**POLE3 (DNA polymerase epsilon 3, accessory subunit), Chlorocebus sabaeus [A0A0D9RJ77]**

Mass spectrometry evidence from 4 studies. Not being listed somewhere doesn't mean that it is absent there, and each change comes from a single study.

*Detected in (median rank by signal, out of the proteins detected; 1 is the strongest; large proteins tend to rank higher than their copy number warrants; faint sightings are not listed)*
COS-7 cells — #2000 of 7900 (1 study)
Vero E6 cells (Chlorocebus sabaeus with Severe acute respiratory syndrome coronavirus 2) — #1900 of 4400 (3 studies, 1700 to 3100)
Vero E6 cells — #2400 of 5100 (2 studies, 2000 to 2900)